Mycobacteroides abscessus secA (Protein translocase subunit SecA)

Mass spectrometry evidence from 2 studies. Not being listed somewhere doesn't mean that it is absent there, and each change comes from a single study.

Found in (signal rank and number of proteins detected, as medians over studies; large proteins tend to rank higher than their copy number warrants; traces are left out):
cultured cells: #540 of 2700 (1 study)

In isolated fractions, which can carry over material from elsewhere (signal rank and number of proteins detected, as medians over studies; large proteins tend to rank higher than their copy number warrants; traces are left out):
cultured cells, extracellular vesicles: #1 of 89 (1 study)
16HBE14o- cells, microvesicles (Homo sapiens with Mycobacteroides abscessus): #1300 of 4500 (1 study)